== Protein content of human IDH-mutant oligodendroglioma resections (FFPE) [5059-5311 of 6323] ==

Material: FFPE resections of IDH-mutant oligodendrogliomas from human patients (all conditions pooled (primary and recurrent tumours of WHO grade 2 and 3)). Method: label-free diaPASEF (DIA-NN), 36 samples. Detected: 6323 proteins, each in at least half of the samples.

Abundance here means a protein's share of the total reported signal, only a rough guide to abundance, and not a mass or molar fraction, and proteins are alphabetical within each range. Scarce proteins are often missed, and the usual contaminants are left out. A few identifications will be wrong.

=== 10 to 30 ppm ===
gene_name	name
AACS	Acetoacetyl-CoA synthetase
AAR2	Protein AAR2 homolog
ABL2	Tyrosine-protein kinase ABL2
ACSL4	Long-chain-fatty-acid--CoA ligase 4
ACTR3B	Actin-related protein 3B
ADCY8	Adenylate cyclase type 8
AFAP1	Actin filament-associated protein 1
AHSP	Alpha-hemoglobin-stabilizing protein
AKT1	RAC-alpha serine/threonine-protein kinase
AKT2	RAC-beta serine/threonine-protein kinase
ANAPC1	Anaphase-promoting complex subunit 1
ANGPTL2	Angiopoietin-related protein 2
ANKHD1	Ankyrin repeat and KH domain-containing protein 1
ANPEP	Aminopeptidase N
AP1S2	AP-1 complex subunit sigma-2
ARHGAP18	Rho GTPase-activating protein 18
ARHGEF18	Rho guanine nucleotide exchange factor 18
AS3MT	Arsenite methyltransferase
ATG16L1	Autophagy-related protein 16-1
ATXN3	Ataxin-3
BBS5	BBSome complex member BBS5
BCCIP	BRCA2 and CDKN1A-interacting protein
BRD8	Bromodomain-containing protein 8
C11orf96	Uncharacterized protein C11orf96
C2CD4C	C2 calcium-dependent domain-containing protein 4C
C6	Complement component C6
CACNB4	Voltage-dependent L-type calcium channel subunit beta-4
CAPN7	Calpain-7
CDK7	Cyclin-dependent kinase 7
CHD1L	Chromodomain-helicase-DNA-binding protein 1-like
CHERP	Calcium homeostasis endoplasmic reticulum protein
CHLSN	Protein cholesin
CNDP1	Beta-Ala-His dipeptidase
CNNM2	Metal transporter CNNM2
CNPY3	Protein canopy homolog 3
COMMD1	COMM domain-containing protein 1
COX20	Cytochrome c oxidase assembly protein COX20, mitochondrial
CROT	Peroxisomal carnitine O-octanoyltransferase
CRPPA	D-ribitol-5-phosphate cytidylyltransferase
CSAD	Cysteine sulfinic acid decarboxylase
CSMD3	CUB and sushi domain-containing protein 3
CTNNA3	Catenin alpha-3
CWC27	Spliceosome-associated protein CWC27 homolog
CYB5R2	NADH-cytochrome b5 reductase 2
CYP2U1	Cytochrome P450 2U1
CYP46A1	Cholesterol 24-hydroxylase
DCTPP1	dCTP pyrophosphatase 1
DDX41	Probable ATP-dependent RNA helicase DDX41
DDX60L	Probable ATP-dependent RNA helicase DDX60-like
DHX37	Probable ATP-dependent RNA helicase DHX37
DNAJC17	DnaJ homolog subfamily C member 17
DNTTIP2	Deoxynucleotidyltransferase terminal-interacting protein 2
EBNA1BP2	Probable rRNA-processing protein EBP2
EHBP1	EH domain-binding protein 1
EMILIN1	EMILIN-1
ENG	Endoglin
EPHB1	Ephrin type-B receptor 1
EXOC6	Exocyst complex component 6
F12	Coagulation factor XII
FA2H	Fatty acid 2-hydroxylase
FAT1	Protocadherin Fat 1
FBP1	Fructose-1,6-bisphosphatase 1
FBXO28	F-box only protein 28
FBXW9	F-box/WD repeat-containing protein 9
FER	Tyrosine-protein kinase Fer
FNBP1	Formin-binding protein 1
GCAT	2-amino-3-ketobutyrate coenzyme A ligase, mitochondrial
GLA	Alpha-galactosidase A
GNA15	Guanine nucleotide-binding protein subunit alpha-15
GNG5	Guanine nucleotide-binding protein G(I)/G(S)/G(O) subunit gamma-5
GNPAT	Dihydroxyacetone phosphate acyltransferase
GPC6	Glypican-6
GPN1	GPN-loop GTPase 1
GRAMD2B	GRAM domain-containing protein 2B
GTF2E1	General transcription factor IIE subunit 1
GTPBP10	GTP-binding protein 10
GUCY1A1	Guanylate cyclase soluble subunit alpha-1
GUF1	Translation factor GUF1, mitochondrial
H1-6	Histone H1t
HDAC1	Histone deacetylase 1
HECW1	E3 ubiquitin-protein ligase HECW1
HGH1	Protein HGH1 homolog
HHATL	Protein-cysteine N-palmitoyltransferase HHAT-like protein
HIRA	Protein HIRA
HLA-DRB1	HLA class II histocompatibility antigen, DRB1 beta chain
HSD11B1L	Hydroxysteroid 11-beta-dehydrogenase 1-like protein
HSF1	Heat shock factor protein 1
HYCC2	Hyccin 2
HYPK	Huntingtin-interacting protein K
IGFBP5	Insulin-like growth factor-binding protein 5
ILKAP	Integrin-linked kinase-associated serine/threonine phosphatase 2C
INTS1	Integrator complex subunit 1
INTS9	Integrator complex subunit 9
IPO13	Importin-13
IPO4	Importin-4
ITGA1	Integrin alpha-1
ITGA3	Integrin alpha-3
JAM3	Junctional adhesion molecule C
KCTD7	BTB/POZ domain-containing protein KCTD7
KDM4B	Lysine-specific demethylase 4B
KLHDC4	Kelch domain-containing protein 4
KRR1	KRR1 small subunit processome component homolog
LDHD	Probable D-lactate dehydrogenase, mitochondrial
LMAN2L	VIP36-like protein
LMTK2	Serine/threonine-protein kinase LMTK2
LRFN1	Leucine-rich repeat and fibronectin type III domain-containing protein 1
LRRC1	Leucine-rich repeat-containing protein 1
LRRC8C	Volume-regulated anion channel subunit LRRC8C
LYSMD2	LysM and putative peptidoglycan-binding domain-containing protein 2
MBD1	Methyl-CpG-binding domain protein 1
MCC	Colorectal mutant cancer protein
MEN1	Menin
METTL14	N(6)-adenosine-methyltransferase non-catalytic subunit METTL14
METTL3	N(6)-adenosine-methyltransferase catalytic subunit METTL3
MGME1	Mitochondrial genome maintenance exonuclease 1
MIF4GD	MIF4G domain-containing protein
MIPEP	Mitochondrial intermediate peptidase
MMRN2	Multimerin-2
MRPL30	Large ribosomal subunit protein uL30m
MRPS12	Small ribosomal subunit protein uS12m
MRTFB	Myocardin-related transcription factor B
MTFP1	Mitochondrial fission process protein 1
MTSS1	Protein MTSS 1
MYH2	Myosin-2
MYO10	Unconventional myosin-X
MYORG	Myogenesis-regulating glycosidase
NACC1	Nucleus accumbens-associated protein 1
NCBP2AS2	Protein NCBP2AS2
NCF4	Neutrophil cytosol factor 4
NEDD4	E3 ubiquitin-protein ligase NEDD4
NFATC2IP	NFATC2-interacting protein
NFKBIE	NF-kappa-B inhibitor epsilon
NMD3	60S ribosomal export protein NMD3
NME4	Nucleoside diphosphate kinase, mitochondrial
NPAS3	Neuronal PAS domain-containing protein 3
NPR2	Atrial natriuretic peptide receptor 2
NPTX2	Neuronal pentraxin-2
NR2F1	COUP transcription factor 1
NSMCE4A	Non-structural maintenance of chromosomes element 4 homolog A
NT5C1A	Cytosolic 5'-nucleotidase 1A
NUDT1	Oxidized purine nucleoside triphosphate hydrolase
OCIAD2	OCIA domain-containing protein 2
OSBP2	Oxysterol-binding protein 2
OSBPL5	Oxysterol-binding protein-related protein 5
PARD6A	Partitioning defective 6 homolog alpha
PBX1	Pre-B-cell leukemia transcription factor 1
PCBP3	Poly(rC)-binding protein 3
PDLIM4	PDZ and LIM domain protein 4
PEX6	Peroxisomal ATPase PEX6
PFKFB3	6-phosphofructo-2-kinase/fructose-2,6-bisphosphatase 3
PHF23	PHD finger protein 23
PHF6	PHD finger protein 6
PHYHD1	Phytanoyl-CoA dioxygenase domain-containing protein 1
PIAS2	E3 SUMO-protein ligase PIAS2
PIGT	GPI-anchor transamidase component PIGT
PITPNM1	Membrane-associated phosphatidylinositol transfer protein 1
PLCB4	1-phosphatidylinositol 4,5-bisphosphate phosphodiesterase beta-4
PLCXD3	PI-PLC X domain-containing protein 3
PLEKHA7	Pleckstrin homology domain-containing family A member 7
PLEKHH3	Pleckstrin homology domain-containing family H member 3
PLXDC1	Plexin domain-containing protein 1
PLXNC1	Plexin-C1
PNKP	Bifunctional polynucleotide phosphatase/kinase
PNO1	RNA-binding protein PNO1
POFUT2	GDP-fucose protein O-fucosyltransferase 2
POGLUT3	Protein O-glucosyltransferase 3
PPP4C	Serine/threonine-protein phosphatase 4 catalytic subunit
PPP6R1	Serine/threonine-protein phosphatase 6 regulatory subunit 1
PRDM10	PR domain zinc finger protein 10
PREX2	Phosphatidylinositol 3,4,5-trisphosphate-dependent Rac exchanger 2 protein
PRPF40B	Pre-mRNA-processing factor 40 homolog B
PTDSS2	Phosphatidylserine synthase 2
PUDP	Pseudouridine-5'-phosphatase
RAB3IL1	Guanine nucleotide exchange factor for Rab-3A
RAF1	RAF proto-oncogene serine/threonine-protein kinase
RASIP1	Ras-interacting protein 1
RBM15B	Putative RNA-binding protein 15B
RBM28	RNA-binding protein 28
RBM6	RNA-binding protein 6
RCBTB1	RCC1 and BTB domain-containing protein 1
REEP6	Receptor expression-enhancing protein 6
RHBDF1	Inactive rhomboid protein 1
RNASEH2B	Ribonuclease H2 subunit B
RNASET2	Ribonuclease T2
RNF31	E3 ubiquitin-protein ligase RNF31
RPAP3	RNA polymerase II-associated protein 3
RRP1B	Ribosomal RNA processing protein 1 homolog B
SCN3B	Sodium channel regulatory subunit beta-3
SERINC1	Serine incorporator 1
SERPINB8	Serpin B8
SERPINI1	Neuroserpin
SGK3	Serine/threonine-protein kinase Sgk3
SH2D5	SH2 domain-containing protein 5
SH3BP4	SH3 domain-binding protein 4
SHMT1	Serine hydroxymethyltransferase, cytosolic
SLC25A53	Solute carrier family 25 member 53
SLC39A10	Zinc transporter ZIP10
SLC4A7	Sodium bicarbonate cotransporter 3
SLC8A3	Sodium/calcium exchanger 3
SLITRK1	SLIT and NTRK-like protein 1
SMAD1	Mothers against decapentaplegic homolog 1
SMAD2	Mothers against decapentaplegic homolog 2
SMARCC1	SWI/SNF complex subunit SMARCC1
SMUG1	Single-strand selective monofunctional uracil DNA glycosylase
SNPH	Syntaphilin
SOD3	Extracellular superoxide dismutase [Cu-Zn]
SOX6	Transcription factor SOX-6
SPAG7	Sperm-associated antigen 7
SRSF11	Serine/arginine-rich splicing factor 11
SRXN1	Sulfiredoxin-1
SSU72	RNA polymerase II subunit A C-terminal domain phosphatase SSU72
STAU2	Double-stranded RNA-binding protein Staufen homolog 2
STING1	Stimulator of interferon genes protein
STUM	Protein stum homolog
SUN1	SUN domain-containing protein 1
SZT2	KICSTOR complex protein SZT2
TCIRG1	V-type proton ATPase 116 kDa subunit a 3
THEM4	Acyl-coenzyme A thioesterase THEM4
TMEM106B	Transmembrane protein 106B
TMEM178B	Transmembrane protein 178B
TMEM231	Transmembrane protein 231
TOMM40L	Mitochondrial import receptor subunit TOM40B
TOP2A	DNA topoisomerase 2-alpha
TOR2A	Torsin-2A
TRAPPC5	Trafficking protein particle complex subunit 5
TRIM22	E3 ubiquitin-protein ligase TRIM22
TRIP6	Thyroid receptor-interacting protein 6
TSPAN15	Tetraspanin-15
TSPAN7	Tetraspanin-7
TXNDC15	Thioredoxin domain-containing protein 15
UACA	Uveal autoantigen with coiled-coil domains and ankyrin repeats
UBAP1	Ubiquitin-associated protein 1
UBAP2	Ubiquitin-associated protein 2
UBR5	E3 ubiquitin-protein ligase UBR5
UCKL1	Uridine-cytidine kinase-like 1
UHRF1	E3 ubiquitin-protein ligase UHRF1
ULK1	Serine/threonine-protein kinase ULK1
UTP14A	U3 small nucleolar RNA-associated protein 14 homolog A
VAMP1	Vesicle-associated membrane protein 1
VAMP8	Vesicle-associated membrane protein 8
WDR6	tRNA (34-2'-O)-methyltransferase regulator WDR6
WDR70	WD repeat-containing protein 70
WIPI2	WD repeat domain phosphoinositide-interacting protein 2
WNK2	Serine/threonine-protein kinase WNK2
Y-FGCZCont00078	zz_FGCZCont0077_P04264_K2C1_HUMAN blastpHomologue_0.0
Y-FGCZCont00456	ENSEMBL:ENSBTAP00000007350 (Bos taurus) similar to Complement C4-A precursor
YTHDF1	YTH domain-containing family protein 1
ZBED1	E3 SUMO-protein ligase ZBED1
ZC3H4	Zinc finger CCCH domain-containing protein 4
ZEB1	Zinc finger E-box-binding homeobox 1
ZNF22	Zinc finger protein 22
ZNFX1	NFX1-type zinc finger-containing protein 1
ZSCAN18	Zinc finger and SCAN domain-containing protein 18